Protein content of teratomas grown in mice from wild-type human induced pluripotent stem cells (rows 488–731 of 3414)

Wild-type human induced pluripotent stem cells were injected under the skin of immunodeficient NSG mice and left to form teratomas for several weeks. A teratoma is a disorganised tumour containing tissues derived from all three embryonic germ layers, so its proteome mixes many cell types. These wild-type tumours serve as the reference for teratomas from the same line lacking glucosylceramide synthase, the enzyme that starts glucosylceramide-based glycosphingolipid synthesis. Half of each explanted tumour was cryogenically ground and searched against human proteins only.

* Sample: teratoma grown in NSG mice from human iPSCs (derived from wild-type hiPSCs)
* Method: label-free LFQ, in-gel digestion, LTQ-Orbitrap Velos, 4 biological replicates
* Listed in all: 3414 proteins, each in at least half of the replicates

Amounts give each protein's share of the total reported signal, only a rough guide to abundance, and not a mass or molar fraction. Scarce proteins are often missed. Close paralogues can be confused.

Gene name	Accession	Description	Share (%)	Detected in
ERP29	P30040	Endoplasmic reticulum resident protein 29	0.037	4/4
PSMD6	Q15008	26S proteasome non-ATPase regulatory subunit 6	0.037	4/4
CALB1	P05937	Calbindin	0.037	4/4
H1-2	P16403	Histone H1.2	0.037	4/4
RBM8A	Q9Y5S9	RNA-binding protein 8A	0.037	4/4
ACAT2	Q9BWD1	Acetyl-CoA acetyltransferase, cytosolic	0.037	4/4
CPNE3	O75131	Copine-3	0.036	4/4
DDX1	Q92499	ATP-dependent RNA helicase DDX1	0.036	4/4
NDUFA7	O95182	NADH dehydrogenase [ubiquinone] 1 alpha subcomplex subunit 7	0.036	4/4
KRT18	P05783	Keratin, type I cytoskeletal 18	0.036	4/4
PSMA4	P25789	Proteasome subunit alpha type-4	0.036	4/4
ARPC5	O15511	Actin-related protein 2/3 complex subunit 5	0.036	4/4
DDX5	P17844	Probable ATP-dependent RNA helicase DDX5	0.036	4/4
CBR1	P16152	Carbonyl reductase [NADPH] 1	0.036	4/4
COPZ1	P61923	Coatomer subunit zeta-1	0.036	4/4
ATP5PD	O75947	ATP synthase peripheral stalk subunit d, mitochondrial	0.035	4/4
CACYBP	Q9HB71	Calcyclin-binding protein	0.035	4/4
AKR1A1	P14550	Aldo-keto reductase family 1 member A1	0.035	4/4
DCN	P07585	Decorin	0.035	4/4
OTUB1	Q96FW1	Ubiquitin thioesterase OTUB1	0.035	4/4
DYNC1H1	Q14204	Cytoplasmic dynein 1 heavy chain 1	0.035	4/4
UGP2	Q16851	UTP--glucose-1-phosphate uridylyltransferase	0.035	4/4
LMNA	P02545	Prelamin-A/C	0.035	4/4
NME1	P15531	Nucleoside diphosphate kinase A	0.035	4/4
DYNLT1	P63172	Dynein light chain Tctex-type 1	0.035	4/4
RTRAF	Q9Y224	RNA transcription, translation and transport factor protein	0.035	4/4
MAPRE1	Q15691	Microtubule-associated protein RP/EB family member 1	0.035	4/4
ALDH1A1	P00352	Aldehyde dehydrogenase 1A1	0.035	4/4
CYB5A	P00167	Cytochrome b5	0.035	3/4
LUM	P51884	Lumican	0.035	4/4
PVALB	P20472	Parvalbumin alpha	0.035	4/4
SF3B5	Q9BWJ5	Splicing factor 3B subunit 5	0.035	4/4
DDX3X/DDX3Y	O00571	ATP-dependent RNA helicase DDX3X	0.035	4/4
NACA	E9PAV3	Nascent polypeptide-associated complex subunit alpha, muscle-specific form	0.035	4/4
PSMC4	P43686	26S proteasome regulatory subunit 6B	0.035	4/4
EMILIN1	Q9Y6C2	EMILIN-1	0.035	4/4
UQCRC2	P22695	Cytochrome b-c1 complex subunit 2, mitochondrial	0.034	4/4
MPST	P25325	3-mercaptopyruvate sulfurtransferase	0.034	4/4
SLC25A6	P12236	ADP/ATP translocase 3	0.034	4/4
PRKDC	P78527	DNA-dependent protein kinase catalytic subunit	0.034	4/4
CRYGS	P22914	Gamma-crystallin S	0.034	4/4
ERG28	Q9UKR5	Ergosterol biosynthetic protein 28 homolog	0.034	3/4
NDUFB4	O95168	NADH dehydrogenase [ubiquinone] 1 beta subcomplex subunit 4	0.034	4/4
CAP1	Q01518	Adenylyl cyclase-associated protein 1	0.034	4/4
TAX1BP3	O14907	Tax1-binding protein 3	0.034	4/4
SKP1	P63208	S-phase kinase-associated protein 1	0.034	4/4
CBX5	P45973	Chromobox protein homolog 5	0.034	4/4
AK1	P00568	Adenylate kinase isoenzyme 1	0.034	4/4
TMPO	P42166	Lamina-associated polypeptide 2, isoform alpha	0.034	4/4
AHNAK	Q09666	Neuroblast differentiation-associated protein AHNAK	0.034	4/4
CNPY2	Q9Y2B0	Protein canopy homolog 2	0.034	4/4
TRMT112	Q9UI30	Multifunctional methyltransferase subunit TRM112-like protein	0.033	4/4
FASN	P49327	Fatty acid synthase	0.033	4/4
NANS	Q9NR45	N-acetylneuraminate-9-phosphate synthase	0.033	4/4
RPL19	P84098	Large ribosomal subunit protein eL19	0.033	4/4
OLA1	Q9NTK5	Obg-like ATPase 1	0.033	4/4
FBL	P22087	rRNA 2'-O-methyltransferase fibrillarin	0.033	4/4
TPM3	P06753	Tropomyosin alpha-3 chain	0.033	4/4
RAB10	P61026	Ras-related protein Rab-10	0.033	4/4
GLUD1/GLUD2	P00367	Glutamate dehydrogenase 1, mitochondrial	0.033	4/4
ECHS1	P30084	Enoyl-CoA hydratase, mitochondrial	0.033	4/4
FGB	P02675	Fibrinogen beta chain	0.033	4/4
DCTN2	Q13561	Dynactin subunit 2	0.033	4/4
EIF4A2	Q14240	Eukaryotic initiation factor 4A-II	0.033	4/4
AK2	P54819	Adenylate kinase 2, mitochondrial	0.033	4/4
DEK	P35659	Protein DEK	0.033	4/4
COX6C	P09669	Cytochrome c oxidase subunit 6C	0.032	4/4
ETFA	P13804	Electron transfer flavoprotein subunit alpha, mitochondrial	0.032	4/4
SEPTIN9	Q9UHD8	Septin-9	0.032	4/4
CZIB	Q9NWV4	CXXC motif containing zinc binding protein	0.032	4/4
AHSA1	O95433	Activator of 90 kDa heat shock protein ATPase homolog 1	0.032	4/4
RPL17	P18621	Large ribosomal subunit protein uL22	0.032	4/4
LSM3	P62310	U6 snRNA-associated Sm-like protein LSm3	0.032	4/4
CA2	P00918	Carbonic anhydrase 2	0.032	4/4
RHOC	P08134	Rho-related GTP-binding protein RhoC	0.032	4/4
GPX7	Q96SL4	Glutathione peroxidase 7	0.032	3/4
VPS29	Q9UBQ0	Vacuolar protein sorting-associated protein 29	0.032	4/4
NDUFB3	O43676	NADH dehydrogenase [ubiquinone] 1 beta subcomplex subunit 3	0.032	3/4
PA2G4	Q9UQ80	Proliferation-associated protein 2G4	0.031	4/4
XPO1	O14980	Exportin-1	0.031	4/4
CBX1	P83916	Chromobox protein homolog 1	0.031	4/4
MCM7	P33993	DNA replication licensing factor MCM7	0.031	4/4
SPTBN1	Q01082	Spectrin beta chain, non-erythrocytic 1	0.031	4/4
PDIA4	P13667	Protein disulfide-isomerase A4	0.031	4/4
RHOA	P61586	Transforming protein RhoA	0.031	4/4
NDUFA5	Q16718	NADH dehydrogenase [ubiquinone] 1 alpha subcomplex subunit 5	0.031	4/4
SRI	P30626	Sorcin	0.031	4/4
HNRNPL	P14866	Heterogeneous nuclear ribonucleoprotein L	0.031	4/4
HSD17B10	Q99714	3-hydroxyacyl-CoA dehydrogenase type-2	0.031	4/4
S100A8	P05109	Protein S100-A8	0.031	4/4
ARCN1	P48444	Coatomer subunit delta	0.031	4/4
VCAN	P13611	Versican core protein	0.031	4/4
COPB1	P53618	Coatomer subunit beta	0.031	4/4
PHF5A	Q7RTV0	PHD finger-like domain-containing protein 5A	0.031	4/4
PRELP	P51888	Prolargin	0.031	4/4
FEN1	P39748	Flap endonuclease 1	0.031	4/4
LAMTOR1	Q6IAA8	Ragulator complex protein LAMTOR1	0.031	4/4
PPP1CC	P36873	Serine/threonine-protein phosphatase PP1-gamma catalytic subunit	0.03	4/4
VAPB	O95292	Vesicle-associated membrane protein-associated protein B/C	0.03	4/4
SF3B3	Q15393	Splicing factor 3B subunit 3	0.03	4/4
SDHB	P21912	Succinate dehydrogenase [ubiquinone] iron-sulfur subunit, mitochondrial	0.03	4/4
FLNB	O75369	Filamin-B	0.03	4/4
PMEL	P40967	Melanocyte protein PMEL	0.03	4/4
FH	P07954	Fumarate hydratase, mitochondrial	0.03	4/4
ATP6V1E1	P36543	V-type proton ATPase subunit E 1	0.03	4/4
ELOB	Q15370	Elongin-B	0.03	4/4
GPX8	Q8TED1	Probable glutathione peroxidase 8	0.03	4/4
KRT9	P35527	Keratin, type I cytoskeletal 9	0.03	4/4
LSM5	Q9Y4Y9	U6 snRNA-associated Sm-like protein LSm5	0.03	3/4
PABPC1	P11940	Polyadenylate-binding protein 1	0.03	4/4
NDUFS1	P28331	NADH-ubiquinone oxidoreductase 75 kDa subunit, mitochondrial	0.03	4/4
RAB14	P61106	Ras-related protein Rab-14	0.03	4/4
ENO2	P09104	Gamma-enolase	0.03	4/4
LTA4H	P09960	Leukotriene A-4 hydrolase	0.03	4/4
PAM16	Q9Y3D7	Mitochondrial import inner membrane translocase subunit TIM16	0.029	4/4
PYGB	P11216	Glycogen phosphorylase, brain form	0.029	4/4
PSMD13	Q9UNM6	26S proteasome non-ATPase regulatory subunit 13	0.029	4/4
PPP2CA	P67775	Serine/threonine-protein phosphatase 2A catalytic subunit alpha isoform	0.029	4/4
KRT10	P13645	Keratin, type I cytoskeletal 10	0.029	4/4
COPB2	P35606	Coatomer subunit beta'	0.029	4/4
TAGLN	Q01995	Transgelin	0.029	4/4
PRPF19	Q9UMS4	Pre-mRNA-processing factor 19	0.029	4/4
PSMB6	P28072	Proteasome subunit beta type-6	0.029	3/4
HP1BP3	Q5SSJ5	Heterochromatin protein 1-binding protein 3	0.029	4/4
RO60	P10155	RNA-binding protein RO60	0.029	4/4
EIF3K	Q9UBQ5	Eukaryotic translation initiation factor 3 subunit K	0.029	4/4
GLRX5	Q86SX6	Glutaredoxin-related protein 5, mitochondrial	0.028	4/4
CCT6A	P40227	T-complex protein 1 subunit zeta	0.028	4/4
SORD	Q00796	Sorbitol dehydrogenase	0.028	4/4
DIABLO	Q9NR28	Diablo IAP-binding mitochondrial protein	0.028	4/4
ITGB1	P05556	Integrin beta-1	0.028	4/4
RPL28	P46779	Large ribosomal subunit protein eL28	0.028	4/4
HNRNPF	P52597	Heterogeneous nuclear ribonucleoprotein F	0.028	4/4
TOP2B	Q02880	DNA topoisomerase 2-beta	0.028	4/4
PSMD10	O75832	26S proteasome non-ATPase regulatory subunit 10	0.028	4/4
NAGK	Q9UJ70	N-acetyl-D-glucosamine kinase	0.028	4/4
WDR1	O75083	WD repeat-containing protein 1	0.028	4/4
PRKACA	P17612	cAMP-dependent protein kinase catalytic subunit alpha	0.028	4/4
RAD23B	P54727	UV excision repair protein RAD23 homolog B	0.028	4/4
CAPNS1	P04632	Calpain small subunit 1	0.028	4/4
COPE	O14579	Coatomer subunit epsilon	0.028	4/4
RPS24	P62847	Small ribosomal subunit protein eS24	0.028	4/4
PSME1	Q06323	Proteasome activator complex subunit 1	0.028	4/4
IPO5	O00410	Importin-5	0.028	4/4
SARS1	P49591	Serine--tRNA ligase, cytoplasmic	0.028	4/4
CYRIB	Q9NUQ9	CYFIP-related Rac1 interactor B	0.028	4/4
RBM4	Q9BWF3	RNA-binding protein 4	0.028	4/4
SAE1	Q9UBE0	SUMO-activating enzyme subunit 1	0.028	4/4
DYNLL2	Q96FJ2	Dynein light chain 2, cytoplasmic	0.028	4/4
TMEM33	P57088	Transmembrane protein 33	0.027	3/4
U2AF1/U2AF1L4	Q01081	Splicing factor U2AF 35 kDa subunit	0.027	4/4
LANCL1	O43813	Glutathione S-transferase LANCL1	0.027	4/4
COPA	P53621	Coatomer subunit alpha	0.027	4/4
HNRNPAB	Q99729	Heterogeneous nuclear ribonucleoprotein A/B	0.027	4/4
FBLN1	P23142	Fibulin-1	0.027	4/4
EIF3F	O00303	Eukaryotic translation initiation factor 3 subunit F	0.027	4/4
COPS6	Q7L5N1	COP9 signalosome complex subunit 6	0.027	4/4
FLNC	Q14315	Filamin-C	0.027	4/4
ESYT1	Q9BSJ8	Extended synaptotagmin-1	0.027	4/4
ETFB	P38117	Electron transfer flavoprotein subunit beta	0.027	4/4
AKR7A2	O43488	Aflatoxin B1 aldehyde reductase member 2	0.027	4/4
BUB3	O43684	Mitotic checkpoint protein BUB3	0.027	4/4
CARHSP1	Q9Y2V2	Calcium-regulated heat-stable protein 1	0.027	4/4
STOML2	Q9UJZ1	Stomatin-like protein 2, mitochondrial	0.027	4/4
NDUFA13	Q9P0J0	NADH dehydrogenase [ubiquinone] 1 alpha subcomplex subunit 13	0.027	4/4
RBX1	P62877	E3 ubiquitin-protein ligase RBX1	0.027	4/4
NDUFA6	P56556	NADH dehydrogenase [ubiquinone] 1 alpha subcomplex subunit 6	0.027	4/4
UQCRB	P14927	Cytochrome b-c1 complex subunit 7	0.026	4/4
MGST1	P10620	Microsomal glutathione S-transferase 1	0.026	4/4
SEC11A	P67812	Signal peptidase complex catalytic subunit SEC11A	0.026	4/4
G3BP1	Q13283	Ras GTPase-activating protein-binding protein 1	0.026	4/4
RPS11	P62280	Small ribosomal subunit protein uS17	0.026	4/4
DDX6	P26196	Probable ATP-dependent RNA helicase DDX6	0.026	4/4
EIF4E	P06730	Eukaryotic translation initiation factor 4E	0.026	4/4
FDPS	P14324	Farnesyl pyrophosphate synthase	0.026	4/4
PREP	P48147	Prolyl endopeptidase	0.026	4/4
RUVBL2	Q9Y230	RuvB-like 2	0.026	4/4
NAXE	Q8NCW5	NAD(P)H-hydrate epimerase	0.026	4/4
HSPA4	P34932	Heat shock 70 kDa protein 4	0.026	4/4
NDUFB9	Q9Y6M9	NADH dehydrogenase [ubiquinone] 1 beta subcomplex subunit 9	0.026	3/4
ITIH2	P19823	Inter-alpha-trypsin inhibitor heavy chain H2	0.026	4/4
NDUFA8	P51970	NADH dehydrogenase [ubiquinone] 1 alpha subcomplex subunit 8	0.026	3/4
COL14A1	Q05707	Collagen alpha-1(XIV) chain	0.026	4/4
TIMM13	Q9Y5L4	Mitochondrial import inner membrane translocase subunit Tim13	0.026	4/4
EFHD2	Q96C19	EF-hand domain-containing protein D2	0.026	4/4
EIF3A	Q14152	Eukaryotic translation initiation factor 3 subunit A	0.026	4/4
HDGF	P51858	Hepatoma-derived growth factor	0.026	4/4
EZR	P15311	Ezrin	0.026	4/4
TMEM43	Q9BTV4	Transmembrane protein 43	0.026	4/4
RPS15	P62841	Small ribosomal subunit protein uS19	0.026	4/4
EIF4G1	Q04637	Eukaryotic translation initiation factor 4 gamma 1	0.026	4/4
TMED9	Q9BVK6	Transmembrane emp24 domain-containing protein 9	0.025	4/4
COX4I1	P13073	Cytochrome c oxidase subunit 4 isoform 1, mitochondrial	0.025	4/4
NDUFV2	P19404	NADH dehydrogenase [ubiquinone] flavoprotein 2, mitochondrial	0.025	4/4
PPP1R7	Q15435	Protein phosphatase 1 regulatory subunit 7	0.025	4/4
ACAT1	P24752	Acetyl-CoA acetyltransferase, mitochondrial	0.025	4/4
PSMC2	P35998	26S proteasome regulatory subunit 7	0.025	4/4
DBNL	Q9UJU6	Drebrin-like protein	0.025	4/4
ATP5PB	P24539	ATP synthase peripheral stalk subunit b, mitochondrial	0.025	4/4
PSMC3	P17980	26S proteasome regulatory subunit 6A	0.025	4/4
ATP1A1	P05023	Sodium/potassium-transporting ATPase subunit alpha-1	0.025	4/4
PSMD14	O00487	26S proteasome non-ATPase regulatory subunit 14	0.025	4/4
GPC4	O75487	Glypican-4	0.025	4/4
DLD	P09622	Dihydrolipoyl dehydrogenase, mitochondrial	0.025	4/4
CNN2	Q99439	Calponin-2	0.025	4/4
HADHA	P40939	Trifunctional enzyme subunit alpha, mitochondrial	0.025	4/4
DARS1	P14868	Aspartate--tRNA ligase, cytoplasmic	0.025	4/4
CRYBB3	P26998	Beta-crystallin B3	0.025	4/4
RIDA	P52758	2-iminobutanoate/2-iminopropanoate deaminase	0.024	4/4
EIF6	P56537	Eukaryotic translation initiation factor 6	0.024	4/4
ACTN1	P12814	Alpha-actinin-1	0.024	4/4
HADH	Q16836	Hydroxyacyl-coenzyme A dehydrogenase, mitochondrial	0.024	4/4
PFDN6	O15212	Prefoldin subunit 6	0.024	4/4
PTPA	Q15257	Serine/threonine-protein phosphatase 2A activator	0.024	4/4
HADHB	P55084	Trifunctional enzyme subunit beta, mitochondrial	0.024	4/4
S100A9	P06702	Protein S100-A9	0.024	4/4
CFL2	Q9Y281	Cofilin-2	0.024	4/4
PSMC5	P62195	26S proteasome regulatory subunit 8	0.024	4/4
CISD1	Q9NZ45	CDGSH iron-sulfur domain-containing protein 1	0.024	4/4
CTBP1	Q13363	C-terminal-binding protein 1	0.024	4/4
ACAA2	P42765	3-ketoacyl-CoA thiolase, mitochondrial	0.024	4/4
SLC2A1	P11166	Solute carrier family 2, facilitated glucose transporter member 1	0.024	4/4
CDC37	Q16543	Hsp90 co-chaperone Cdc37	0.024	4/4
PSMD4	P55036	26S proteasome non-ATPase regulatory subunit 4	0.024	4/4
QARS1	P47897	Glutamine--tRNA ligase	0.024	4/4
CCAR2	Q8N163	Cell cycle and apoptosis regulator protein 2	0.023	4/4
USP5	P45974	Ubiquitin carboxyl-terminal hydrolase 5	0.023	4/4
PSIP1	O75475	PC4 and SFRS1-interacting protein	0.023	4/4
PGRMC2	O15173	Membrane-associated progesterone receptor component 2	0.023	4/4
CTSD	P07339	Cathepsin D	0.023	4/4
CENPV	Q7Z7K6	Centromere protein V	0.023	4/4
HSD17B12	Q53GQ0	Very-long-chain 3-oxoacyl-CoA reductase	0.023	4/4
NES	P48681	Nestin	0.023	4/4
CAD	P27708	Multifunctional protein CAD	0.023	4/4
IPO9	Q96P70	Importin-9	0.023	4/4
FKBP10	Q96AY3	Peptidyl-prolyl cis-trans isomerase FKBP10	0.023	4/4
PUF60	Q9UHX1	Poly(U)-binding-splicing factor PUF60	0.023	4/4
SNRPA1	P09661	U2 small nuclear ribonucleoprotein A'	0.023	4/4
LRRC47	Q8N1G4	Leucine-rich repeat-containing protein 47	0.023	4/4
COX7A2L	O14548	Cytochrome c oxidase subunit 7A2-like, mitochondrial	0.023	4/4
ATP6V1B2	P21281	V-type proton ATPase subunit B, brain isoform	0.023	4/4
NDUFS6	O75380	NADH dehydrogenase [ubiquinone] iron-sulfur protein 6, mitochondrial	0.023	4/4
SERPINF1	P36955	Pigment epithelium-derived factor	0.023	4/4
PPP1CB	P62140	Serine/threonine-protein phosphatase PP1-beta catalytic subunit	0.023	4/4